# RNA-crosslinked proteins (OOPS interface) of uninduced mouse iKras pancreatic cancer cells treated with trametinib [1-238 of 2627]

Mouse pancreatic ductal adenocarcinoma cells carrying doxycycline-inducible Kras G12D were kept without doxycycline and treated for 24 hours with 10 nM trametinib. Trametinib inhibits MEK1/2, the kinases that activate ERK1/2 downstream of RAS. RNA-bound proteins were captured by UV-C crosslinking and orthogonal organic phase separation, which collects them at the phenol-chloroform interface.

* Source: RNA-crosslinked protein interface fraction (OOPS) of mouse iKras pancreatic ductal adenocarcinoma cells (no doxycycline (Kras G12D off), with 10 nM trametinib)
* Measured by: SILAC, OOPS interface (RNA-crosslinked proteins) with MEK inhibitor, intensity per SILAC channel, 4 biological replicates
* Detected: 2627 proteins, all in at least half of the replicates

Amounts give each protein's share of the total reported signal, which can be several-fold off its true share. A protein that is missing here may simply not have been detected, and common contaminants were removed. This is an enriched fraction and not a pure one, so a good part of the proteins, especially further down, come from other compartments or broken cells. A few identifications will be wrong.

1. AHNAK nucleoprotein (Ahnak); 3.7%
2. Nucleolin (Ncl); 3%, known location: nucleus and nucleolus
3. Heterogeneous nuclear ribonucleoprotein K (Hnrnpk); 2.3%, known location: cytoplasm and nucleus
4. Far upstream element-binding protein 2 (Khsrp); 2.2%, known location: nucleus and cytoplasm
5. Actin, cytoplasmic 2 (Actg1); 1.8%, known location: cytoplasm and cytoskeleton
6. Prelamin-A/C (Lmna); 1.6%, known location: nucleus and nucleoplasm
7. Filamin-A (Flna); 1.6%, known location: cytoplasm and cell cortex
8. Heterogeneous nuclear ribonucleoproteins A2/B1 (Hnrnpa2b1); 1.6%, known location: nucleus and nucleoplasm
9. Polypyrimidine tract-binding protein 1 (Ptbp1); 1.5%, known location: nucleus
10. Filamin-B (Flnb); 1.5%, known location: cytoplasm and cell cortex
11. Heterogeneous nuclear ribonucleoprotein A3 (Hnrnpa3); 1.5%, known location: nucleus
12. Myosin-9 (Myh9); 1.3%, known location: cytoplasm and cytoskeleton
13. Small ribosomal subunit protein uS5 (Rps2); 1.1%, known location: cytoplasm and nucleus
14. Heterogeneous nuclear ribonucleoprotein Q (Syncrip); 1.1%, known location: nucleus and nucleoplasm
15. Heterogeneous nuclear ribonucleoprotein F (Hnrnpf); 1%, known location: nucleus and nucleoplasm
16. Heterogeneous nuclear ribonucleoprotein M (Hnrnpm); 0.98%, known location: nucleus
17. Protein disulfide-isomerase A3 (Pdia3); 0.96%, known location: endoplasmic reticulum and melanosome
18. Alpha-actinin-1 (Actn1); 0.93%, known location: cytoplasm and cytoskeleton
19. Large ribosomal subunit protein uL18 (Rpl5); 0.91%, known location: cytoplasm and nucleus
20. Heterogeneous nuclear ribonucleoprotein A/B (Hnrnpab); 0.85%, known location: nucleus and cytoplasm
21. Heterogeneous nuclear ribonucleoprotein U (Hnrnpu); 0.85%, known location: nucleus and chromosome
22. Heterogeneous nuclear ribonucleoprotein H (Hnrnph1); 0.82%, known location: nucleus and nucleoplasm
23. Tubulin alpha-1B chain (Tuba1b); 0.8%, known location: cytoplasm and cytoskeleton
24. Heterogeneous nuclear ribonucleoprotein A1 (Hnrnpa1); 0.76%, known location: nucleus and cytoplasm
25. Poly(rC)-binding protein 1 (Pcbp1); 0.73%, known location: nucleus and cytoplasm
26. Probable ATP-dependent RNA helicase DDX5 (Ddx5); 0.71%, known location: nucleus and nucleolus
27. Peptidyl-prolyl cis-trans isomerase A (Ppia); 0.67%, known location: cytoplasm and secreted
28. Heterogeneous nuclear ribonucleoproteins C1/C2 (Hnrnpc); 0.66%, known location: nucleus
29. ELAV-like protein 1 (Elavl1); 0.65%, known location: cytoplasm and nucleus
30. Matrin-3 (Matr3); 0.62%, known location: nucleus
31. Galectin-1 (Lgals1); 0.62%, known location: secreted and extracellular space
32. TAR DNA-binding protein 43 (Tardbp); 0.61%, known location: nucleus and cytoplasm
33. Heterogeneous nuclear ribonucleoprotein L (Hnrnpl); 0.6%, known location: nucleus and nucleoplasm
34. Far upstream element (FUSE) binding protein 3 (Fubp3); 0.59%
35. ATP-dependent RNA helicase DDX3X (Ddx3x/D1Pas1); 0.58%, known location: cell membrane and nucleus
36. Tubulin beta-4B chain (Tubb4b); 0.56%, known location: cytoplasm and cytoskeleton
37. Splicing factor, proline- and glutamine-rich (Sfpq); 0.55%, known location: nucleus and cytoplasm
38. Keratin, type II cytoskeletal 8 (Krt8); 0.55%, known location: cytoplasm and nucleus
39. Large ribosomal subunit protein uL4 (Rpl4); 0.54%, known location: cytoplasm
40. Probable ATP-dependent RNA helicase DDX17 (Ddx17); 0.52%, known location: nucleus and nucleolus
41. High mobility group protein B1 (Hmgb1); 0.51%, known location: nucleus and cytoplasm
42. Serine/arginine-rich splicing factor 7 (Srsf7); 0.51%, known location: nucleus and cytoplasm
43. RNA-binding protein FUS (Fus); 0.51%, known location: nucleus
44. Polyadenylate-binding protein 1 (Pabpc1); 0.48%, known location: cytoplasm and stress granule
45. Elongation factor 2 (Eef2); 0.48%, known location: cytoplasm and nucleus
46. Large ribosomal subunit protein eL6 (Rpl6); 0.47%, known location: cytoplasm and cytosol
47. Poly(rC)-binding protein 2 (Pcbp2); 0.44%, known location: nucleus and cytoplasm
48. Heterogeneous nuclear ribonucleoprotein D0 (Hnrnpd); 0.43%, known location: nucleus and cytoplasm
49. RNA-binding protein 3 (Rbm3); 0.42%, known location: nucleus and cytoplasm
50. Heat shock protein HSP 90-beta (Hsp90ab1); 0.41%, known location: cytoplasm and melanosome
51. Alpha-actinin-4 (Actn4); 0.41%, known location: nucleus and cytoplasm
52. Large ribosomal subunit protein eL22 (Rpl22); 0.41%, known location: cytoplasm
53. Large ribosomal subunit protein uL2 (Rpl8); 0.4%, known location: cytoplasm
54. Vigilin (Hdlbp); 0.4%, known location: cytoplasm and nucleus
55. Heat shock cognate 71 kDa protein (Hspa8); 0.39%, known location: cytoplasm and melanosome
56. Large ribosomal subunit protein uL30 (Rpl7); 0.39%, known location: cytoplasm
57. ATP-dependent RNA helicase A (Dhx9); 0.39%, known location: nucleus and nucleoplasm
58. Keratin, type I cytoskeletal 19 (Krt19); 0.39%
59. Plectin (Plec); 0.39%, known location: cytoplasm and cytoskeleton
60. Leucine-rich PPR motif-containing protein, mitochondrial (Lrpprc); 0.38%, known location: mitochondrion and nucleus
61. Leucine-rich repeat-containing protein 59 (Lrrc59); 0.38%, known location: microsome membrane and endoplasmic reticulum
62. Protein disulfide-isomerase (P4hb); 0.38%, known location: endoplasmic reticulum and melanosome
63. Elongation factor 1-alpha 1 (Eef1a1); 0.37%, known location: cytoplasm and nucleus
64. Moesin (Msn); 0.36%, known location: cell membrane and cytoplasm
65. Caprin-1 (Caprin1); 0.36%, known location: cytoplasm and cytoplasmic ribonucleoprotein granule
66. Annexin A2 (Anxa2); 0.36%, known location: secreted and extracellular space
67. RNA-binding protein Raly (Raly); 0.36%, known location: nucleus
68. Catenin alpha-1 (Ctnna1); 0.35%, known location: cytoplasm and cytoskeleton
69. Lupus La protein homolog (Ssb); 0.35%, known location: nucleus
70. Keratin, type I cytoskeletal 18 (Krt18); 0.32%, known location: nucleus and cytoplasm
71. Myb-binding protein 1A (Mybbp1a); 0.32%, known location: nucleus and nucleolus
72. Serine/arginine-rich splicing factor 3 (Srsf3); 0.31%, known location: nucleus and cytoplasm
73. Staphylococcal nuclease domain-containing protein 1 (Snd1); 0.3%, known location: cytoplasm and nucleus
74. Tight junction protein 1 (Tjp1); 0.3%, known location: cell membrane and cell junction
75. Peroxiredoxin-1 (Prdx1); 0.3%, known location: cytoplasm
76. Talin-1 (Tln1); 0.3%, known location: cell projection and ruffle membrane
77. Large ribosomal subunit protein eL24 (Rpl24); 0.29%, known location: cytoplasm
78. Alpha-enolase (Eno1); 0.28%, known location: cytoplasm and cell membrane
79. Heterogeneous nuclear ribonucleoprotein D-like (Hnrnpdl); 0.28%, known location: nucleus and cytoplasm
80. Small ribosomal subunit protein eS7 (Rps7); 0.27%, known location: cytoplasm and cytoskeleton
81. Large ribosomal subunit protein eL27 (Rpl27); 0.25%, known location: cytoplasm and cytosol
82. Myelin expression factor 2 (Myef2); 0.25%, known location: nucleus
83. Filamin-C (Flnc); 0.24%, known location: cytoplasm and membrane
84. Eukaryotic translation initiation factor 4B (Eif4b); 0.24%
85. Vinculin (Vcl); 0.24%, known location: cell membrane and cell junction
86. Eukaryotic translation initiation factor 3 subunit A (Eif3a); 0.23%, known location: cytoplasm and cytoskeleton
87. Heterogeneous nuclear ribonucleoprotein Q (Hnrnpr); 0.23%
88. Ubiquitin-associated protein 2-like (Ubap2l); 0.23%, known location: nucleus and chromosome
89. Glyceraldehyde-3-phosphate dehydrogenase (Gapdh); 0.23%, known location: cytoplasm and cytosol
90. Large ribosomal subunit protein eL20 (Rpl18a); 0.22%, known location: cytoplasm
91. Cytoskeleton-associated protein 4 (Ckap4); 0.22%, known location: endoplasmic reticulum and cell membrane
92. Catenin delta-1 (Ctnnd1); 0.22%, known location: cell junction and adherens junction
93. Constitutive coactivator of PPAR-gamma-like protein 1 (FAM120A); 0.21%, known location: cytoplasm and cell membrane
94. Cold shock domain-containing protein E1 (Csde1); 0.21%, known location: cytoplasm and stress granule
95. Chloride intracellular channel protein 1 (Clic1); 0.21%, known location: nucleus and cytoplasm
96. Protein SET (Set); 0.21%, known location: cytoplasm and cytosol
97. Pyruvate kinase PKM (Pkm); 0.21%, known location: cytoplasm and nucleus
98. Ras GTPase-activating protein-binding protein 1 (G3bp1); 0.2%, known location: cytoplasm and cytosol
99. Protein disulfide-isomerase A6 (Pdia6); 0.2%, known location: endoplasmic reticulum and cell membrane
100. Cofilin-1 (Cfl1); 0.2%, known location: nucleus and cytoplasm
101. Large ribosomal subunit protein eL14 (Rpl14); 0.2%, known location: cytoplasm
102. Integrin beta-1 (Itgb1); 0.19%, known location: cell membrane and cell projection
103. Endoplasmic reticulum chaperone BiP (Hspa5); 0.19%, known location: endoplasmic reticulum and melanosome
104. Tight junction protein 2 (Tjp2); 0.19%, known location: cell junction and adherens junction
105. Small ribosomal subunit protein eS8 (Rps8); 0.19%, known location: cytoplasm and membrane
106. Vimentin (Vim); 0.19%, known location: cytoplasm and cytoskeleton
107. Tubulin beta-5 chain (Tubb5); 0.18%, known location: cytoplasm and cytoskeleton
108. Fibronectin (Fn1); 0.18%, known location: secreted and extracellular space
109. RNA binding motif protein, X-linked-like-1 (Rbmxl1); 0.17%, known location: nucleus
110. Filamin-binding LIM protein 1 (Fblim1); 0.17%, known location: cell junction and focal adhesion
111. Ribosomal protein eL22-like 1 (Rpl22l1); 0.17%
112. Histone H2A type 1-H (H2ac12/H2aj/H2ac15/…); 0.17%, known location: nucleus and chromosome
113. DAZ-associated protein 1 (Dazap1); 0.17%, known location: cytoplasm and nucleus
114. Annexin A1 (Anxa1); 0.17%, known location: nucleus and cytoplasm
115. Y-box-binding protein 1 (Ybx1); 0.17%, known location: cytoplasm and nucleus
116. Endoplasmin (Hsp90b1); 0.16%, known location: endoplasmic reticulum and sarcoplasmic reticulum lumen
117. Ahnak2; 0.16%
118. Small ribosomal subunit protein uS2 (Rpsa); 0.16%, known location: cell membrane and cytoplasm
119. Small ribosomal subunit protein eS1 (Rps3a); 0.16%, known location: cytoplasm and nucleus
120. Phosphoglycerate kinase 1 (Pgk1); 0.16%, known location: cytoplasm and cytosol
121. Non-POU domain-containing octamer-binding protein (Nono); 0.16%, known location: nucleus and nucleolus
122. Lamin-B1 (Lmnb1); 0.16%, known location: nucleus
123. MLV-related proviral Env polyprotein (P10404); 0.16%, known location: virion membrane and cell membrane
124. Keratin, type II cytoskeletal 7 (Krt7); 0.15%
125. Serine--tRNA ligase, cytoplasmic (Sars1); 0.15%, known location: cytoplasm and nucleus
126. Ribosome-binding protein 1 (Rrbp1); 0.15%, known location: endoplasmic reticulum
127. Serine/arginine-rich splicing factor 1 (Srsf1); 0.15%, known location: cytoplasm and nucleus
128. Acidic leucine-rich nuclear phosphoprotein 32 family member A (Anp32a); 0.15%, known location: nucleus and cytoplasm
129. Nucleolar RNA helicase 2 (Ddx21); 0.15%, known location: nucleus and nucleolus
130. Eukaryotic initiation factor 4A-I (Eif4a1); 0.15%, known location: cytoplasm and perinuclear region
131. Regulator of nonsense transcripts 1 (Upf1); 0.15%, known location: cytoplasm and p-body
132. Heterogeneous nuclear ribonucleoprotein L-like (Hnrnpll); 0.14%
133. Far upstream element-binding protein 1 (Fubp1); 0.14%, known location: nucleus
134. Clusterin (Clu); 0.14%, known location: secreted and nucleus
135. Small ribosomal subunit protein uS19 (Rps15); 0.14%, known location: cytoplasm
136. TAF15 RNA polymerase II, TATA box binding protein (TBP)-associated factor (Taf15); 0.14%
137. Spectrin alpha chain, non-erythrocytic 1 (Sptan1); 0.14%, known location: cytoplasm and cytoskeleton
138. Small ribosomal subunit protein uS3 (Rps3); 0.14%, known location: cytoplasm and nucleus
139. Myosin light polypeptide 6 (Myl6); 0.13%
140. Afadin (Afdn); 0.13%, known location: cell junction and adherens junction
141. Large ribosomal subunit protein uL15 (Rpl27a); 0.13%, known location: cytoplasm
142. RNA-binding protein EWS (Ewsr1); 0.13%, known location: nucleus and cytoplasm
143. Heterogeneous nuclear ribonucleoprotein A0 (Hnrnpa0); 0.13%, known location: nucleus
144. Tropomyosin alpha-3 chain (Tpm3); 0.13%, known location: cytoplasm and cytoskeleton
145. Prolow-density lipoprotein receptor-related protein 1 (Lrp1); 0.13%, known location: cell membrane and membrane
146. Small ribosomal subunit protein RACK1 (Rack1); 0.13%, known location: cell membrane and cytoplasm
147. Small ribosomal subunit protein uS13 (Rps18); 0.13%, known location: cytoplasm
148. THO complex subunit 4 (Alyref/Alyref2); 0.13%, known location: nucleus and cytoplasm
149. Small ribosomal subunit protein eS12 (Rps12); 0.13%, known location: nucleus and nucleolus
150. Lysosome-associated membrane glycoprotein 2 (Lamp2); 0.13%, known location: lysosome and endosome membrane
151. Eukaryotic translation initiation factor 3 subunit C (Eif3c); 0.13%, known location: cytoplasm
152. RNA-binding protein 14 (Rbm14); 0.13%, known location: nucleus and nucleolus
153. Small ribosomal subunit protein eS24 (Rps24); 0.13%, known location: cytoplasm and nucleus
154. Splicing factor U2AF 65 kDa subunit (U2af2); 0.13%, known location: nucleus
155. Heat shock protein HSP 90-alpha (Hsp90aa1); 0.13%, known location: nucleus and cytoplasm
156. Histone H2B type 1-C/E/G (H2bc4/H2bc18/H2bc9/…); 0.12%, known location: nucleus and chromosome
157. Ras GTPase-activating-like protein IQGAP1 (Iqgap1); 0.12%, known location: cell membrane and nucleus
158. Triosephosphate isomerase (Tpi1); 0.12%, known location: cytoplasm
159. Small ribosomal subunit protein eS10 (Rps10); 0.12%, known location: cytoplasm and nucleus
160. Eukaryotic translation initiation factor 4H (Eif4h); 0.12%, known location: cytoplasm and perinuclear region
161. Transitional endoplasmic reticulum ATPase (Vcp); 0.12%, known location: cytoplasm and cytosol
162. Lipoma-preferred partner homolog (Lpp); 0.12%, known location: nucleus and cytoplasm
163. Ribonuclease inhibitor (Rnh1); 0.12%, known location: cytoplasm and nucleus
164. 5'-3' exoribonuclease 2 (Xrn2); 0.12%, known location: nucleus and nucleolus
165. Stress-70 protein, mitochondrial (Hspa9); 0.12%, known location: mitochondrion and nucleus
166. La-related protein 1 (Larp1); 0.12%, known location: cytoplasm and cytoplasmic granule
167. CCHC-type zinc finger nucleic acid binding protein (Cnbp); 0.12%, known location: nucleus and cytoplasm
168. PDZ and LIM domain protein 1 (Pdlim1); 0.12%, known location: cytoplasm and cytoskeleton
169. Lamina-associated polypeptide 2, isoforms alpha/zeta (Tmpo); 0.12%, known location: nucleus and chromosome
170. Transketolase (Tkt); 0.12%
171. Integrin alpha-3 (Itga3); 0.11%, known location: cell membrane and cell projection
172. Annexin A3 (Anxa3); 0.11%
173. Elongation factor 1-gamma (Eef1g); 0.11%
174. Cingulin (Cgn); 0.11%, known location: cell junction and tight junction
175. SERPINE1 mRNA-binding protein 1 (Serbp1); 0.1%, known location: cytoplasm and nucleus
176. Protein S100-A11 (S100a11); 0.1%, known location: cytoplasm and nucleus
177. Heterogeneous nuclear ribonucleoprotein U-like protein 2 (Hnrnpul2); 0.1%, known location: nucleus
178. Ezrin (Ezr); 0.1%, known location: apical cell membrane and cell projection
179. D-3-phosphoglycerate dehydrogenase (Phgdh); 0.1%
180. Sorbin and SH3 domain-containing protein 2 (Sorbs2); 0.1%, known location: cytoplasm and perinuclear region
181. Acidic leucine-rich nuclear phosphoprotein 32 family member E (Anp32e); 0.1%, known location: cytoplasm and nucleus
182. Small ribosomal subunit protein uS10 (Rps20); 0.1%, known location: cytoplasm
183. CUGBP Elav-like family member 2 (Celf2); 0.1%, known location: nucleus and cytoplasm
184. Protein S100-A6 (S100a6); 0.1%, known location: nucleus and cytoplasm
185. RNA-binding protein with multiple splicing (Rbpms); 0.1%, known location: nucleus and cytoplasm
186. Junction plakoglobin (Jup); 0.099%, known location: cell junction and adherens junction
187. RNA-binding protein 47 (Rbm47); 0.099%, known location: nucleus and cytoplasm
188. Protein PRRC2A (Prrc2a); 0.098%, known location: cytoplasm and nucleus
189. U1 small nuclear ribonucleoprotein 70 kDa (Snrnp70); 0.098%, known location: nucleus and nucleoplasm
190. Peroxiredoxin-4 (Prdx4); 0.096%, known location: cytoplasm and endoplasmic reticulum
191. Ribonucleoprotein PTB-binding 1 (Raver1); 0.094%, known location: nucleus and cytoplasm
192. LIM and SH3 domain protein 1 (Lasp1); 0.093%, known location: cytoplasm and cell cortex
193. Small ribosomal subunit protein eS4 (Rps4x); 0.093%, known location: cytoplasm and nucleus
194. Clathrin heavy chain 1 (Cltc); 0.093%, known location: cytoplasmic vesicle membrane and membrane
195. Protein PRRC2C (Prrc2c); 0.092%, known location: cytoplasm and stress granule
196. Malate dehydrogenase, mitochondrial (Mdh2); 0.092%, known location: mitochondrion
197. Peroxiredoxin-2 (Prdx2); 0.091%, known location: cytoplasm
198. 26S proteasome regulatory subunit 7 (Psmc2); 0.091%, known location: cytoplasm
199. Scaffold attachment factor B1 (Safb); 0.09%, known location: nucleus
200. 182 kDa tankyrase-1-binding protein (Tnks1bp1); 0.09%, known location: nucleus and cytoplasm
201. Pre-mRNA-processing-splicing factor 8 (Prpf8); 0.089%, known location: nucleus
202. Serine/arginine repetitive matrix protein 2 (Srrm2); 0.089%, known location: nucleus
203. ATP-dependent RNA helicase DDX1 (Ddx1); 0.088%, known location: nucleus and cytoplasm
204. Ubiquitin-ribosomal protein eS31 fusion protein (Rps27a); 0.088%, known location: cytoplasm and nucleus
205. Polyadenylate-binding protein (Pabpc4); 0.088%
206. Transformer-2 protein homolog alpha (Tra2a); 0.087%, known location: nucleus
207. Ubiquitin-like modifier-activating enzyme 1 (Uba1); 0.087%, known location: cytoplasm and mitochondrion
208. Stress-induced-phosphoprotein 1 (Stip1); 0.086%, known location: cytoplasm and nucleus
209. Spectrin beta chain, non-erythrocytic 1 (Sptbn1); 0.086%, known location: cytoplasm and cytoskeleton
210. Eukaryotic translation initiation factor 5A-1 (Eif5a); 0.084%, known location: cytoplasm and nucleus
211. Transcriptional activator protein Pur-alpha (Pura); 0.084%, known location: nucleus
212. Tubulointerstitial nephritis antigen-like (Tinagl1); 0.081%, known location: secreted
213. Paraspeckle component 1 (Pspc1); 0.081%, known location: nucleus and nucleolus
214. Small ribosomal subunit protein uS4 (Rps9); 0.079%, known location: cytoplasm and nucleus
215. Nucleophosmin (Npm1); 0.079%, known location: nucleus and nucleolus
216. 14-3-3 protein zeta/delta (Ywhaz); 0.079%, known location: cytoplasm and melanosome
217. Galectin-3 (Lgals3); 0.076%, known location: cytoplasm and nucleus
218. Muscleblind-like protein 1 (Mbnl1); 0.076%, known location: nucleus and cytoplasm
219. Heterogeneous nuclear ribonucleoprotein H2 (Hnrnph2); 0.075%, known location: nucleus and nucleoplasm
220. Large ribosomal subunit protein eL8 (Rpl7a); 0.075%, known location: cytoplasm
221. 60 kDa heat shock protein, mitochondrial (Hspd1); 0.075%, known location: mitochondrion
222. Myoferlin (Myof); 0.074%, known location: cell membrane and nucleus
223. Annexin A5 (Anxa5); 0.074%
224. PDZ and LIM domain protein 5 (Pdlim5); 0.074%, known location: postsynaptic density and presynapse
225. Ataxin-2-like protein (Atxn2l); 0.073%, known location: membrane and cytoplasm
226. rRNA 2'-O-methyltransferase fibrillarin (Fbl); 0.073%, known location: nucleus and nucleolus
227. Insulin-like growth factor 2 mRNA-binding protein 1 (Igf2bp1); 0.073%, known location: nucleus and cytoplasm
228. Small ribosomal subunit protein uS15 (Rps13); 0.072%, known location: cytoplasm and nucleus
229. Transcription intermediary factor 1-beta (Trim28); 0.072%, known location: nucleus
230. Laminin subunit gamma-1 (Lamc1); 0.072%, known location: secreted and extracellular space
231. Galectin-2 (Lgals2); 0.071%
232. Protein RRP5 homolog (Pdcd11); 0.07%, known location: nucleus and nucleolus
233. Serine/arginine-rich splicing factor 10 (Srsf10); 0.07%, known location: nucleus
234. Nucleolar protein 58 (Nop58); 0.07%, known location: nucleus and nucleolus
235. Heterogeneous nuclear ribonucleoprotein U-like protein 1 (Hnrnpul1); 0.069%, known location: nucleus
236. Importin subunit beta-1 (Kpnb1); 0.069%, known location: cytoplasm and nucleus
237. ATP-binding cassette sub-family F member 1 (Abcf1); 0.068%, known location: cytoplasm and nucleus
238. Epidermal growth factor receptor kinase substrate 8-like protein 2 (Eps8l2); 0.068%, known location: cytoplasm and cell projection

Nucleolin ranks second. It is joined by many hnRNPs (K, A2/B1, A3, F, M, U, A1, C, L), Ptbp1, Khsrp, Pcbp1 and Pcbp2, DEAD-box helicases (Ddx5, Ddx17, Ddx3x) and ribosomal proteins. Ahnak, actin, lamin A/C and filamins also rank high, as is usual for interface preparations.